## Homo sapiens PTGR2 (Prostaglandin reductase 2) (entries 1 to 271 of 543)

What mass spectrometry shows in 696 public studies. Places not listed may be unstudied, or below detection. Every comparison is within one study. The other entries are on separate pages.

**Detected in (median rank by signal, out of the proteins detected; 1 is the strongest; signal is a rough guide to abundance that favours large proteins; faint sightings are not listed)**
• soleus muscle — #380 of 4700 (2 studies, 300 to 460)
• NCI-H660 cells — #600 of 9500 (1 study)
• metastatic pancreatic ductal adenocarcinoma tumor — #600 of 7000 (1 study)
• differentiated neurons — #470 of 3200 (1 study)
• brainstem — #530 of 4000 (1 study)
• tonsil — #600 of 5000 (1 study)
• left ventricle — #730 of 5000 (5 studies, 520 to 1400)
• HCC1937 cells — #680 of 4100 (1 study)
• left atrium — #810 of 5300 (1 study)
• LNCaP AI cells — #940 of 6700 (1 study)
• right atrium — #840 of 5200 (2 studies, 710 to 980)
• BT-20 cells — #750 of 4000 (1 study)
• right ventricle myocardium — #630 of 2600 (1 study)
• heart left ventricle — #690 of 3100 (5 studies, 510 to 1200)
• white matter — #910 of 5200 (2 studies, 540 to 1300)
• articular chondrocytes — #1100 of 7200 (1 study)
• myocardium — #730 of 2800 (1 study)
• MDA-MB-415 cells — #910 of 4000 (1 study)
• differentiated neural progenitor cells — #1100 of 5900 (1 study)
• interventricular septum — #1100 of 5400 (1 study)
• retinal pigment epithelium — #1300 of 7100 (1 study)
• cartilage chondrocytes — #830 of 3100 (1 study)
• skeletal muscle — #720 of 2100 (17 studies, middle half 560 to 820)
• kidney tubulointerstitium — #1300 of 6800 (1 study)
• pancreatic neuroendocrine neoplasm — #1300 of 7000 (1 study)
• retina — #1000 of 4100 (2 studies, 860 to 1200)
• olfactory bulb — #900 of 3000 (2 studies, 830 to 960)
• BT-474 cells — #1300 of 5800 (4 studies, 990 to 3800)
• left ventricle myocardium — #920 of 2700 (2 studies, 610 to 1200)
• jejunal mucosa — #1400 of 6400 (1 study)
• LNCaP cells — #1400 of 6000 (7 studies, 700 to 1900)
• skeletal muscle fibers — #900 of 2400 (5 studies, 360 to 1900)
• testis — #1400 of 5700 (1 study)
• brain — #1300 of 5100 (3 studies, 790 to 1400)
• hepatocytes — #1100 of 3800 (6 studies, 990 to 2400)
• type 1 skeletal muscle fibers — #810 of 1900 (1 study)
• adrenal medulla — #930 of 2400 (1 study)
• lens — #600 of 980 (1 study)
• NCI-H292 cells — #1500 of 6000 (1 study)
• sperm — #1100 of 3300 (8 studies, middle half 830 to 1200)
• semen — #810 of 1800 (1 study)
• LGG275 astrocytoma cells — #1400 of 5300 (1 study)
• anterior lens capsule — #1400 of 5500 (1 study)
• medulloblastoma tumor — #1800 of 8300 (1 study)
• tear fluid — #1100 of 3000 (5 studies, 670 to 1200)
• right atrial appendage — #1200 of 3900 (1 study)
• jejunal enterocytes — #1600 of 6200 (1 study)
• medulla oblongata — #1100 of 2900 (1 study)
• type 2 skeletal muscle fibers — #880 of 1900 (1 study)
• bronchoalveolar lavage fluid — #890 of 1900 (2 studies, 660 to 1100)
• T47D cells — #1400 of 4800 (7 studies, 410 to 1500)
• MFM223 and MDA-MB-231 cells — #1700 of 6900 (1 study)
• dentate gyrus — #1500 of 4900 (1 study)
• prefrontal cortex — #1500 of 5100 (2 studies, 900 to 2100)
• air-liquid interface bronchial epithelial cultures (Homo sapiens with Rhinovirus C) — #930 of 1900 (1 study)
• liver — #1500 of 4800 (17 studies, middle half 1300 to 1900)
• kidney — #1300 of 3600 (6 studies, 880 to 1900)
• medulloblastoma — #1900 of 7700 (2 studies, 1700 to 2100)
• adrenal gland — #1800 of 6900 (2 studies, 1500 to 2100)
• SEM cells — #2000 of 8100 (1 study)
• A549 cells (Homo sapiens with Influenza A virus) — #2000 of 8600 (3 studies, 1900 to 5900)
• Ewing sarcoma xenograft tumors (Homo sapiens with Mus musculus) — #1700 of 5600 (1 study)
• mammary epithelial and breast cancer cell lines — #1500 of 4300 (1 study)
• frontal cortex — #1400 of 3700 (4 studies, 990 to 2200)
• heart — #1200 of 2800 (5 studies, 550 to 1600)
• intestinal organoid monolayers (Homo sapiens with microbial community) — #1800 of 6300 (1 study)
• AMO-1 cells — #1700 of 5300 (1 study)
• primary hepatocytes — #1700 of 5400 (2 studies, 1600 to 1700)
• bile — #1100 of 2000 (2 studies, 870 to 1200)
• substantia nigra — #1700 of 5000 (2 studies, 1300 to 2000)
• HepaRG cells — #1100 of 2200 (2 studies, 1100 to 1200)
• prostate tumor orthograft (Homo sapiens with Mus musculus) — #1300 of 3000 (1 study)
• breast — #2100 of 7300 (1 study)
• NCI-H2030 cells — #1800 of 5600 (2 studies, 1300 to 2300)
• small airway — #1300 of 2600 (1 study)
• A549 cells (Homo sapiens with Severe acute respiratory syndrome coronavirus 2) — #1900 of 6000 (2 studies, 1700 to 2200)
• cortical organoids — #1700 of 4900 (4 studies, 1200 to 4200)
• choroid plexus organoids — #2000 of 6300 (1 study)
• cerebellum — #1500 of 3500 (4 studies, 940 to 2600)
• A549 cells — #2100 of 7100 (20 studies, middle half 1600 to 3000)
• brain organoids (Homo sapiens with Oropouche virus) — #1800 of 5200 (1 study)
• cerebral cortex — #1900 of 5500 (4 studies, 1100 to 2400)
• 22Rv1 cells — #1900 of 5600 (6 studies, 1000 to 2900)
• colorectal cancer organoids — #2000 of 6200 (3 studies, 1400 to 4000)
• mammary xenograft tumor (Homo sapiens with Mus musculus) — #2300 of 8100 (1 study)
• kidney cortex — #1800 of 4600 (2 studies, 1400 to 2100)
• prostate cancer cells — #2500 of 9600 (1 study)
• motor cortex — #1400 of 3000 (1 study)
• liver spheroids — #2000 of 5900 (1 study)
• OECM-1 cells — #2200 of 6700 (1 study)
• prostate cancer organoids — #2200 of 7100 (1 study)
• Hs 578T cells — #2000 of 5500 (1 study)
• SW620 cells — #2200 of 6800 (3 studies, 2100 to 3600)
• HPAC cells — #2100 of 6100 (1 study)
• thyroid gland — #1700 of 4100 (2 studies, 1600 to 1900)
• jejunal enteroids — #2200 of 6700 (1 study)
• breast tumor — #1900 of 4600 (5 studies, 1600 to 2800)
• diffuse intrinsic pontine glioma cells — #1700 of 3800 (1 study)
• A549-hACE2 cells — #2200 of 6700 (1 study)
• PSN1 cells — #2600 of 8900 (1 study)
• nasal epithelium ALI culture — #1800 of 4300 (1 study)
• MCF-7 cells — #2100 of 5900 (23 studies, middle half 1600 to 2900)
• pancreas — #2200 of 6300 (2 studies, 2100 to 2300)
• iPSC-derived macrophages — #2400 of 7200 (2 studies, 2300 to 2400)
• urine — #1300 of 2100 (2 studies)
• LS180 cells — #2900 of 11000 (1 study)
• mitral valve — #1500 of 3000 (1 study)
• intestinal epithelial cell monolayers — #2100 of 5500 (1 study)
• iPSC-derived retinal pigment epithelium — #2400 of 7600 (1 study)
• MDA-MB-231-LM2 cells — #2100 of 5600 (1 study)
• amygdala — #1200 of 1700 (1 study)
• honeycomb cyst airway — #1700 of 3500 (1 study)
• microglia — #2400 of 7200 (1 study)
• NIH:OVCAR-3 cells — #2000 of 4900 (1 study)
• MCF7 and T47D cells — #2500 of 7400 (1 study)
• cardiac organoids — #2100 of 5200 (2 studies, 1500 to 2700)
• cerebral organoids — #2100 of 5400 (7 studies, 880 to 3600)
• nasal mucosa — #1800 of 4000 (1 study)
• nasal epithelium ALI culture (Homo sapiens with Severe acute respiratory syndrome coronavirus 2) — #1900 of 4300 (1 study)
• renal proximal tubular epithelial cells — #2500 of 7500 (1 study)
• renal proximal tubular epithelial cells (Homo sapiens with BK polyomavirus) — #2500 of 7500 (1 study)
• muscle-tendon tissue — #1600 of 3000 (1 study)
• A549-hACE2 cells (Homo sapiens with Severe acute respiratory syndrome coronavirus 2) — #2400 of 6700 (1 study)
• bone marrow plasma cells — #2300 of 5900 (1 study)
• EBC-1 cells — #2500 of 7100 (1 study)
• U2OS cells — #2400 of 6400 (15 studies, middle half 2200 to 3300)
• pancreatic β-like cell spheroids — #1400 of 2400 (1 study)
• midbrain organoids — #2400 of 6300 (1 study)
• A549-ACE2 cells — #2000 of 4300 (1 study)
• subcutaneous adipose tissue — #1900 of 3900 (3 studies, 1100 to 2500)
• 143B cells — #2000 of 4500 (1 study)
• colon mucosa — #1700 of 3000 (1 study)
• temporal lobe — #1900 of 3800 (1 study)
• adipocytes — #1900 of 3700 (2 studies, 1700 to 2000)
• colon goblet cells — #2500 of 6800 (1 study)
• A549-ACE2 cells (Homo sapiens with Severe acute respiratory syndrome-related coronavirus) — #2100 of 4800 (1 study)
• gingival fibroblasts (Homo sapiens with Human alphaherpesvirus 1) — #2200 of 5200 (1 study)
• PC-3 cells — #2600 of 6900 (7 studies, 1500 to 4100)
• lung — #2900 of 8800 (3 studies, 2300 to 3300)
• premotor cortex — #1900 of 3700 (1 study)
• dorsolateral prefrontal cortex — #1700 of 2800 (1 study)
• patient-derived glioblastoma cells — #2000 of 4100 (1 study)
• VCaP cells — #2500 of 6300 (2 studies, 1800 to 3100)
• hippocampus — #2200 of 4700 (2 studies, 1100 to 3200)
• glioblastoma tumor — #1800 of 3100 (1 study)
• A549-ACE2 cells (Homo sapiens with Severe acute respiratory syndrome coronavirus 2) — #2200 of 4800 (1 study)
• HaCaT cells (Homo sapiens with Human alphaherpesvirus 1) — #2400 of 5800 (1 study)
• Ishikawa cells — #2300 of 5400 (2 studies, 2200 to 2500)
• H441 cells — #2800 of 7700 (2 studies, 2600 to 3000)
• A431/CCKBR cells — #1900 of 3500 (1 study)
• BT-549 cells — #2700 of 7000 (3 studies, 1500 to 3100)
• Panc 10.05 cells — #2400 of 5500 (1 study)
• NCI-H1568 cells — #2700 of 7200 (1 study)
• liver metastasis — #2700 of 7000 (1 study)
• SK-OV-3 cells — #2300 of 4800 (3 studies, 2200 to 2400)
• COR-L24 cells — #3000 of 8500 (1 study)
• H1299 cells — #2800 of 7300 (3 studies, 2300 to 2800)
• Caco-2 cells (Homo sapiens with Severe acute respiratory syndrome coronavirus 2) — #2400 of 5200 (3 studies, 1800 to 4900)
• skin — #2000 of 3600 (6 studies, 630 to 2500)
• SH-SY5Y cells — #2900 of 7500 (11 studies, middle half 2600 to 4100)
• epidermis of skin equivalent — #2000 of 3700 (1 study)
• trigeminal ganglion — #1600 of 2300 (1 study)
• dermal fibroblasts — #2500 of 5700 (3 studies, 490 to 3000)
• iPSC-derived dopaminergic neurons — #3100 of 8800 (1 study)
• GSC456 glioblastoma stem cells — #2800 of 7000 (1 study)
• SKOV3-IP1 cells — #2700 of 6300 (1 study)
• prostate — #1700 of 2500 (3 studies, 1100 to 2100)
• LS174T cells — #2300 of 4700 (2 studies, 2100 to 2500)
• cancer cell lines — #2800 of 6900 (2 studies, 1900 to 3800)
• low-grade serous ovarian carcinoma cell lines — #2500 of 5500 (1 study)
• pancreatic islets — #2300 of 4700 (3 studies, 1700 to 2300)
• skin organoid epidermis — #2900 of 7100 (1 study)
• high-grade glioma — #2300 of 4600 (1 study)
• A549 cells (Homo sapiens with Simian adenovirus Y25 with Severe acute respiratory syndrome coronavirus 2) — #2800 of 6400 (1 study)
• CaOV3 cells — #2500 of 5000 (1 study)
• olfactory mucosa — #2000 of 3300 (1 study)
• aortic valve — #2200 of 3800 (1 study)
• Panc-1 cells — #2800 of 6600 (5 studies, 2500 to 3200)
• Huh7 cells — #3100 of 7900 (6 studies, 2300 to 5000)
• exocrine pancreas — #2700 of 5800 (2 studies, 2400 to 2900)
• urothelial cells (Homo sapiens with BK polyomavirus) — #3000 of 7500 (1 study)
• melanoma cells — #3000 of 7400 (1 study)
• urothelial tumor cells — #2100 of 3700 (1 study)
• hepatocyte spheroids — #2000 of 3100 (2 studies, 1900 to 2000)
• synovial membrane — #2900 of 7000 (1 study)
• MDA-MB-231 cells — #2700 of 6000 (18 studies, middle half 2300 to 3100)
• ovarian tumor — #3000 of 7300 (3 studies, 1800 to 4100)
• mobilized peripheral blood CD34+ cells — #3200 of 8300 (1 study)
• NB1 cells — #3200 of 8300 (2 studies, 1800 to 4700)
• SQ20B cells — #2000 of 3200 (1 study)
• neuroepithelial stem cells — #2000 of 3200 (1 study)
• HFFF-TERT fibroblasts (Homo sapiens with human cytomegalovirus) — #2700 of 5800 (1 study)
• AsPC-1 cells — #2600 of 5300 (2 studies, 2100 to 3100)
• NCI-H1975 cells — #3200 of 7900 (1 study)
• induced pluripotent stem cells — #3200 of 7800 (10 studies, middle half 2800 to 3500)
• iPSC-derived microglia — #2900 of 6500 (3 studies, 2100 to 3200)
• HEK293 Flp-In cells — #3300 of 8400 (1 study)
• trophectoderm-like cells — #3400 of 8600 (1 study)
• colon — #2400 of 4400 (3 studies, 1200 to 2900)
• urothelial cells — #3200 of 7500 (1 study)
• NCI-H838 cells — #2000 of 3100 (1 study)
• colon organoids — #3200 of 7500 (1 study)
• NT2-D1 cells — #2600 of 4800 (1 study)
• Kasumi-1 cells — #2500 of 4500 (3 studies, 2000 to 3500)
• Capan-2 cells — #2600 of 4900 (1 study)
• ME-1 cells — #2800 of 5800 (1 study)
• colorectal tumor — #3300 of 8000 (2 studies)
• EA.hy926 cells — #3300 of 7900 (2 studies, 1600 to 5000)
• glioblastoma cells — #3200 of 7200 (3 studies, 1500 to 4100)
• iPSC-derived astrocytes (Homo sapiens with JC polyomavirus) — #3300 of 7600 (1 study)
• iPSC-derived neuronal cells — #3300 of 7600 (1 study)
• transplanted colon organoids — #2600 of 4700 (1 study)
• SaOS-2 cells — #2800 of 5400 (2 studies, 2200 to 3300)
• TT cells — #3400 of 8100 (1 study)
• KURAMOCHI cells — #2700 of 5100 (1 study)
• HCT116 cells — #3100 of 6500 (18 studies, middle half 2600 to 3800)
• lung tumor — #3100 of 6600 (3 studies, 1900 to 4900)
• ABC-1 cells — #2200 of 3300 (1 study)
• SK-MEL-2 cells — #3100 of 6600 (1 study)
• middle temporal gyrus — #2200 of 3200 (1 study)
• neuroblastoma cells — #2400 of 3800 (1 study)
• organotypic epidermis — #3200 of 6700 (1 study)
• thoracic aorta — #3200 of 6800 (1 study)
• granulosa cells — #2900 of 5700 (1 study)
• MDA-MB-468 cells — #3200 of 6700 (3 studies, 1700 to 3900)
• pancreatic cancer cells — #3300 of 7000 (2 studies, 3100 to 3500)
• sensorimotor cortex — #2200 of 3200 (1 study)
• SK-BR-3 cells — #3000 of 5600 (1 study)
• iPSC-derived cardiomyocytes — #3600 of 8500 (2 studies, 2300 to 5000)
• synovial fibroblasts — #3100 of 6000 (1 study)
• double-positive cells — #3000 of 5800 (1 study)
• MIA PaCa-2 cells — #3200 of 6500 (6 studies, 1400 to 4700)
• K562 cells — #3300 of 7000 (14 studies, middle half 2900 to 3800)
• BeWo b30 cells — #2500 of 4000 (1 study)
• Caco-2 cells — #2900 of 5200 (5 studies, 930 to 4800)
• temporal cortex — #2800 of 4800 (2 studies, 2500 to 3100)
• iPSC-derived cortical neurons — #3000 of 5500 (2 studies, 2700 to 3200)
• LS1034 cells — #3500 of 7900 (1 study)
• HAP1 cells — #3400 of 7100 (8 studies, middle half 2800 to 3900)
• SW480 cells — #3600 of 7900 (5 studies, 1800 to 4000)
• kidney tubules — #2800 of 5000 (1 study)
• Huh7 cells (Homo sapiens with SARS coronavirus) — #3200 of 6500 (1 study)
• HMC3 cells — #3600 of 8200 (1 study)
• HT-29 cells — #3800 of 9100 (3 studies, 3600 to 4500)
• Hep3B2.1-7 cells — #3300 of 6600 (1 study)
• SUM159PT cells — #3000 of 5600 (4 studies, 2700 to 3300)
• iPSC-derived cardiomyocyte differentiation culture — #2700 of 4400 (1 study)
• DAOY cells — #3400 of 7000 (1 study)
• T2 cells — #2800 of 4700 (1 study)
• entorhinal cortex — #2800 of 4800 (1 study)
• iPSC-derived midbrain progenitor cells — #3300 of 6700 (1 study)
• MelJuSo cells — #3300 of 6700 (1 study)
• hippocampal graft (Homo sapiens with Mus musculus) — #3600 of 7600 (1 study)
• pericytes (Homo sapiens with Severe acute respiratory syndrome coronavirus 2) — #3300 of 6500 (1 study)
• pericytes — #3300 of 6500 (1 study)
• pericytes (Homo sapiens with Human immunodeficiency virus 1 with Severe acute respiratory syndrome coronavirus 2) — #3300 of 6500 (1 study)
• HEK293T cells — #3400 of 7000 (20 studies, middle half 2600 to 4200)
• femoral artery — #2500 of 3600 (1 study)
• limbal epithelial stem cells — #2600 of 4100 (1 study)
• AML cells — #3100 of 5700 (2 studies)
• HEL cells — #3100 of 5500 (1 study)
• A2780 cells — #3600 of 7600 (2 studies, 3100 to 4100)
• pancreatic tumor — #3800 of 8200 (2 studies, 3500 to 4000)
• H460 cells — #3400 of 6500 (1 study)
• keratinocytes — #2900 of 4900 (1 study)
• HaCaT cells — #3800 of 8400 (3 studies, 2400 to 4500)
• OKF6/TERT1 cells — #2700 of 4100 (1 study)
• tumor — #3300 of 6200 (1 study)
• DLD-1 cells — #3400 of 6600 (5 studies, 1800 to 4400)
• A375 cells — #3700 of 8000 (5 studies, 2700 to 5000)
• Huh7 cells (Homo sapiens with MERS coronavirus) — #3500 of 6900 (1 study)